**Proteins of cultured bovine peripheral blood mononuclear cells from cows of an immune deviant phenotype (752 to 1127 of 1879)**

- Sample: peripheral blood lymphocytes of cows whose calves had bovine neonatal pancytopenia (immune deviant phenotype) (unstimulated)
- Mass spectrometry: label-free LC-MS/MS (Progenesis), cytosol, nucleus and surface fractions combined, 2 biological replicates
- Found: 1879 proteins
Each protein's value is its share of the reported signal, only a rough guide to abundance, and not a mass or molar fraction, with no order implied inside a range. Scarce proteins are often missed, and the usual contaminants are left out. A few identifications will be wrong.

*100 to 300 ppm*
symbol	protein
A5D982_BOVIN	
A5PK04_BOVIN	
A5PK20_BOVIN	
A6QLB5_BOVIN	
A6QNM9_BOVIN	
A6QR35_BOVIN	
A7YY77_BOVIN	
A7Z082_BOVIN	
A8E4P2_BOVIN	
A8PVV5_BOVIN	
AIFM1	HGNC Symbol
ANP32B	EntrezGene
AQP1_BOVIN	UniProtKB/Swiss-Prot
ARHGAP1	HGNC Symbol
ATPK_BOVIN	UniProtKB/Swiss-Prot
B2Z898_BOVIN	
B7TYH9_BOVIN	
BAX_BOVIN	UniProtKB/Swiss-Prot
CAPZA2	F-actin-capping protein subunit alpha-2
CD79A	B-cell antigen receptor complex-associated protein alpha chain
CISD2_BOVIN	UniProtKB/Swiss-Prot
CPNS1_BOVIN	UniProtKB/Swiss-Prot
CSN1S2	Alpha-S2-casein
DFNA5	HGNC Symbol
DHPR_BOVIN	UniProtKB/Swiss-Prot
DNPEP_BOVIN	UniProtKB/Swiss-Prot
DRG1_BOVIN	UniProtKB/Swiss-Prot
DYNLL2	Dynein light chain 2, cytoplasmic
E1BFX5_BOVIN	
E1BJW6_BOVIN	
EEF1B	Elongation factor 1-beta
EIF3E_BOVIN	UniProtKB/Swiss-Prot
EIF4G1	HGNC Symbol
EIF5B	EntrezGene
ENSBTAP00000043570	
ENSBTAP00000050465	
F1MDS3_BOVIN	
F1MGC3_BOVIN	
F1MWX3_BOVIN	
F1MWX8_BOVIN	
F1MZK0_BOVIN	
F1N1G7_BOVIN	
F1N455_BOVIN	
FKBP4	EntrezGene
FNBP1	HGNC Symbol
FTH1	Ferritin heavy chain
GART	Trifunctional purine biosynthetic protein adenosine-3
GCLC	EntrezGene
GLYR1	Cytokine-like nuclear factor N-PAC
GPD2	Glycerol-3-phosphate dehydrogenase, mitochondrial
GPR183	G-protein coupled receptor 183
HSPH1	Heat shock protein 105 kDa
IF6_BOVIN	UniProtKB/Swiss-Prot
IPO7	HGNC Symbol
LANCL1	EntrezGene
LETM1	EntrezGene
M6PR	Cation-dependent mannose-6-phosphate receptor
MAN2B1	EntrezGene
MTAP	HGNC Symbol
MYO1F	HGNC Symbol
OLA1	Obg-like ATPase 1
PDCD6IP	HGNC Symbol
PDHB	Pyruvate dehydrogenase E1 component subunit beta, mitochondrial
PDIA5_BOVIN	UniProtKB/Swiss-Prot
PDS5B	HGNC Symbol
POLR2B	DNA-directed RNA polymerase II subunit RPB2
PRP4B_BOVIN	UniProtKB/Swiss-Prot
PSB2_BOVIN	UniProtKB/Swiss-Prot
PSMB3	Proteasome subunit beta type-3
Q08E34_BOVIN	
Q0IIL6_BOVIN	
Q0P5G6_BOVIN	
Q1RMR8_BOVIN	
Q24JZ4_BOVIN	
Q2KII3_BOVIN	
Q2KIS5_BOVIN	
Q2QJG7_BOVIN	
Q3T0Y1_BOVIN	
Q52T68_BOVIN	
Q8MKD4_BOVIN	
Q9BH12_BOVIN	
RAD21	Double-strand-break repair protein rad21 homolog
REEP5	EntrezGene
RNPS1	RNA-binding protein with serine-rich domain 1
RPS10	Small ribosomal subunit protein eS10
RPS20	Small ribosomal subunit protein uS10
RPS26	EntrezGene
SEC31A	HGNC Symbol
SMRD2_BOVIN	UniProtKB/Swiss-Prot
SNU13	NHP2-like protein 1
SPSY_BOVIN	UniProtKB/Swiss-Prot
SRRM1	HGNC Symbol
STK4_BOVIN	UniProtKB/Swiss-Prot
STXBP2	EntrezGene
SURF1	HGNC Symbol
SYHC_BOVIN	UniProtKB/Swiss-Prot
THOP1	EntrezGene
TPM3	Tropomyosin alpha-3 chain
TPP2	EntrezGene
TRAP1	Heat shock protein 75 kDa, mitochondrial
VRK3	Serine/threonine-protein kinase VRK3
YBX1	EntrezGene
YWHAH	14-3-3 protein eta

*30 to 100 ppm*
symbol	protein
A0JNA6_BOVIN	
A1L568_BOVIN	
A1L575_BOVIN	
A2VDM7_BOVIN	
A2VDX2_BOVIN	
A2VE06_BOVIN	
A2VE30_BOVIN	
A2VE93_BOVIN	
A4FUZ2_BOVIN	
A4FV28_BOVIN	
A4IFE6_BOVIN	
A4IFU2_BOVIN	
A5D7A2_BOVIN	
A5D7E1_BOVIN	
A5D9B4_BOVIN	
A5D9F7_BOVIN	
A5PJA6_BOVIN	
A5PJQ6_BOVIN	
A5PKF6_BOVIN	
A5PKK5_BOVIN	
A6H744_BOVIN	
A6H788_BOVIN	
A6QLA8_BOVIN	
A6QLB2_BOVIN	
A6QNR9_BOVIN	
A6QQT4_BOVIN	
A6QQW3_BOVIN	
A6QR01_BOVIN	
A6QR28_BOVIN	
A7MAZ5_BOVIN	
A7MB41_BOVIN	
A7Z085_BOVIN	
ACADM	Medium-chain specific acyl-CoA dehydrogenase, mitochondrial
ADAR	HGNC Symbol
AL4A1_BOVIN	UniProtKB/Swiss-Prot
ALCAM	EntrezGene
ANKRD44	HGNC Symbol
ANO6	HGNC Symbol
ANP32A	Acidic leucine-rich nuclear phosphoprotein 32 family member A
AOC3	Amine oxidase [copper-containing] 3
AP1G1	HGNC Symbol
AP2M1_BOVIN	UniProtKB/Swiss-Prot
AP3D1_BOVIN	UniProtKB/Swiss-Prot
APOH	EntrezGene
ARCN1	Coatomer subunit delta
ARHGAP4	EntrezGene
ARID1A	HGNC Symbol
ART5	EntrezGene
ATP2A1	Sarcoplasmic/endoplasmic reticulum calcium ATPase 1
ATP6V0D2	V-type proton ATPase subunit d 2
ATP6V1C1	V-type proton ATPase subunit C 1
ATP6V1H	EntrezGene
B2M	Beta-2-microglobulin
BAG5_BOVIN	UniProtKB/Swiss-Prot
BLVRB_BOVIN	UniProtKB/Swiss-Prot
BPNT1_BOVIN	UniProtKB/Swiss-Prot
C14orf49	HGNC Symbol
CAB39	Calcium-binding protein 39
CAD	HGNC Symbol
CATK_BOVIN	UniProtKB/Swiss-Prot
CD28	EntrezGene
CD79B	HGNC Symbol
CD84	HGNC Symbol
CDC37	HGNC Symbol
CDC5L_BOVIN	UniProtKB/Swiss-Prot
CEACAM8	EntrezGene
CELF2	HGNC Symbol
CLIC4	Chloride intracellular channel protein 4
COLGALT1	Procollagen galactosyltransferase 1
COPE	Coatomer subunit epsilon
COPS3	COP9 signalosome complex subunit 3
COPZ1_BOVIN	UniProtKB/Swiss-Prot
COX5A	Cytochrome c oxidase subunit 5A, mitochondrial
CPSF1_BOVIN	UniProtKB/Swiss-Prot
CPSF5_BOVIN	UniProtKB/Swiss-Prot
CSK22_BOVIN	UniProtKB/Swiss-Prot
CSK2B_BOVIN	UniProtKB/Swiss-Prot
CTSZ	Cathepsin Z
DAD1_BOVIN	UniProtKB/Swiss-Prot
DCTN1	EntrezGene
DCTN2_BOVIN	UniProtKB/Swiss-Prot
DHSB_BOVIN	UniProtKB/Swiss-Prot
DLAT	Dihydrolipoyllysine-residue acetyltransferase component of pyruvate dehydrogenase complex
DNAJA2	DnaJ homolog subfamily A member 2
DOCK10	HGNC Symbol
DOCK8	HGNC Symbol
DSP	HGNC Symbol
E1B884_BOVIN	
E1BFG0_BOVIN	
E1BG13_BOVIN	
E1BGH0_BOVIN	
ECHM_BOVIN	UniProtKB/Swiss-Prot
EF1D_BOVIN	UniProtKB/Swiss-Prot
EIF2S2	EntrezGene
EIF3I	Eukaryotic translation initiation factor 3 subunit I
EIF3K	Eukaryotic translation initiation factor 3 subunit K
ENSBTAP00000000027	
ENSBTAP00000002055	
ENSBTAP00000002342	
ENSBTAP00000017445	
ENSBTAP00000019785	
ENSBTAP00000023500	
ENSBTAP00000024660	
ENSBTAP00000024692	
ENSBTAP00000032626	
ENSBTAP00000036813	
ENSBTAP00000045456	
ENSBTAP00000047888	
ERH	Enhancer of rudimentary homolog
ETFA	EntrezGene
ETHE1	Persulfide dioxygenase ETHE1, mitochondrial
EVL	HGNC Symbol
F1MM79_BOVIN	
F1MNI4_BOVIN	
F1MTY6_BOVIN	
F1MVZ6_BOVIN	
F1MX40_BOVIN	
F1MZU2_BOVIN	
F1N1M7_BOVIN	
F1N2F2_BOVIN	
F1N2J9_BOVIN	
F1N4Q2_BOVIN	
F2Z4I5_BOVIN	
FAM129A	HGNC Symbol
FAM3C_BOVIN	UniProtKB/Swiss-Prot
FEN1	Flap endonuclease 1
FETUB	Fetuin-B
FKBP5	HGNC Symbol
FOP_BOVIN	UniProtKB/Swiss-Prot
GBE1	EntrezGene
GCN1L1	HGNC Symbol
GLB1	EntrezGene
GLPK_BOVIN	UniProtKB/Swiss-Prot
GNG2	Guanine nucleotide-binding protein G(I)/G(S)/G(O) subunit gamma-2
GP9	HGNC Symbol
GRK2	Beta-adrenergic receptor kinase 1
GSPT1	EntrezGene
HADH	EntrezGene
HNMT	Histamine N-methyltransferase
HPRT_BOVIN	UniProtKB/Swiss-Prot
ICAM3	EntrezGene
IF4E_BOVIN	UniProtKB/Swiss-Prot
IF5A1_BOVIN	UniProtKB/Swiss-Prot
IKZF1	EntrezGene
IPO9	EntrezGene
ITGA5	Integrin alpha-5
KAP2_BOVIN	UniProtKB/Swiss-Prot
KTN1	EntrezGene
LG3BP_BOVIN	UniProtKB/Swiss-Prot
LMAN1	EntrezGene
LONP1	EntrezGene
LUC7L2	HGNC Symbol
LYN	HGNC Symbol
LYS	Lysozyme C, non-stomach isozyme
MAPRE1	EntrezGene
MCM6	EntrezGene
MK01_BOVIN	UniProtKB/Swiss-Prot
MOV10_BOVIN	UniProtKB/Swiss-Prot
MS4A1	EntrezGene
MST4	EntrezGene
MT-ATP8	ATP synthase F(0) complex subunit 8
MT-CO2	Cytochrome c oxidase subunit 2
MTNA_BOVIN	UniProtKB/Swiss-Prot
MTR1_BOVIN	UniProtKB/Swiss-Prot
NAA15	HGNC Symbol
NACA	Nascent polypeptide-associated complex subunit alpha
NCF1_BOVIN	UniProtKB/Swiss-Prot
NDUA9_BOVIN	UniProtKB/Swiss-Prot
NDUAD_BOVIN	UniProtKB/Swiss-Prot
NDUBB_BOVIN	UniProtKB/Swiss-Prot
NDUFB5	NADH dehydrogenase [ubiquinone] 1 beta subcomplex subunit 5, mitochondrial
NDUS2_BOVIN	UniProtKB/Swiss-Prot
NDUV1_BOVIN	UniProtKB/Swiss-Prot
NFKB1	EntrezGene
NFKB2	EntrezGene
NOP2	EntrezGene
NUP93	Nuclear pore complex protein Nup93
P2RY8	HGNC Symbol
PARK7	Parkinson disease protein 7 homolog
PDCD11	EntrezGene
PDHA1	Pyruvate dehydrogenase E1 component subunit alpha, somatic form, mitochondrial
PGLS	EntrezGene
PICALM	EntrezGene
PIPNA_BOVIN	UniProtKB/Swiss-Prot
PLBD2	EntrezGene
PLD3	5'-3' exonuclease PLD3
PPP1CA	Serine/threonine-protein phosphatase PP1-alpha catalytic subunit
PPP2R2B	Serine/threonine-protein phosphatase 2A 55 kDa regulatory subunit B beta isoform
PPP6R1	EntrezGene
PRP4_BOVIN	UniProtKB/Swiss-Prot
PRPS1_BOVIN	UniProtKB/Swiss-Prot
PSA5_BOVIN	UniProtKB/Swiss-Prot
PSB8_BOVIN	UniProtKB/Swiss-Prot
PSMA3	Proteasome subunit alpha type-3
PSMD8	EntrezGene
PSME3	HGNC Symbol
PTBP3	HGNC Symbol
PTGES3	Prostaglandin E synthase 3
PTPA_BOVIN	UniProtKB/Swiss-Prot
Q0IIA3_BOVIN	
Q0P5I4_BOVIN	
Q0VC96_BOVIN	
Q0VCK1_BOVIN	
Q148D6_BOVIN	
Q17R04_BOVIN	
Q1JPJ7_BOVIN	
Q1RMJ1_BOVIN	
Q1RMQ1_BOVIN	
Q1RMX7_BOVIN	
Q2HJH4_BOVIN	
Q2KIV7_BOVIN	
Q2KIW2_BOVIN	
Q2KJJ0_BOVIN	
Q2LGB8_BOVIN	
Q2TA22_BOVIN	
Q32PA1_BOVIN	
Q32PK0_BOVIN	
Q3SYT5_BOVIN	
Q3SZJ7_BOVIN	
Q3ZBU5_BOVIN	
Q3ZC41_BOVIN	
Q3ZCM0_BOVIN	
Q58DR1_BOVIN	
Q58DW7_BOVIN	
Q5E962_BOVIN	
Q5EA32_BOVIN	
Q673L2_BOVIN	
Q862H7_BOVIN	
Q95MQ1_BOVIN	
RAB8A	Ras-related protein Rab-8A
RAD50	HGNC Symbol
RPL19	Large ribosomal subunit protein eL19
RPL35A	Large ribosomal subunit protein eL33
RPS23	Small ribosomal subunit protein uS12
RPS6KA3	EntrezGene
RSU1_BOVIN	UniProtKB/Swiss-Prot
S100A9	EntrezGene
SAR1A	Small COPII coat GTPase SAR1A
SART3	EntrezGene
SC23B_BOVIN	UniProtKB/Swiss-Prot
SCAMP3	EntrezGene
SCLY_BOVIN	UniProtKB/Swiss-Prot
SEP11_BOVIN	UniProtKB/Swiss-Prot
SFXN3_BOVIN	UniProtKB/Swiss-Prot
SLC25A24	Mitochondrial adenyl nucleotide antiporter SLC25A24
SMCA4_BOVIN	UniProtKB/Swiss-Prot
SNRNP70	U1 small nuclear ribonucleoprotein 70 kDa
SNRPE	EntrezGene
SNX2	EntrezGene
SRPRB	HGNC Symbol
SRSF3	Serine/arginine-rich splicing factor 3
SRSF6	EntrezGene
STIM1	EntrezGene
STK10	HGNC Symbol
STX7	Syntaxin-7
SUH_BOVIN	UniProtKB/Swiss-Prot
TCTP_BOVIN	UniProtKB/Swiss-Prot
THOC1	HGNC Symbol
TM9SF3	HGNC Symbol
TNFAIP8L2	Tumor necrosis factor alpha-induced protein 8-like protein 2
TOR1AIP1	Torsin-1A-interacting protein 1
TRAF3IP3	EntrezGene
TSSC4	U5 small nuclear ribonucleoprotein TSSC4
TTLL12	EntrezGene
U2AF1	Splicing factor U2AF 35 kDa subunit
UBTF	HGNC Symbol
UMPS	EntrezGene
UPF1	HGNC Symbol
VNN2	EntrezGene
VPS26A	Vacuolar protein sorting-associated protein 26A
WDR61_BOVIN	UniProtKB/Swiss-Prot
XRN2	HGNC Symbol
ZN512_BOVIN	UniProtKB/Swiss-Prot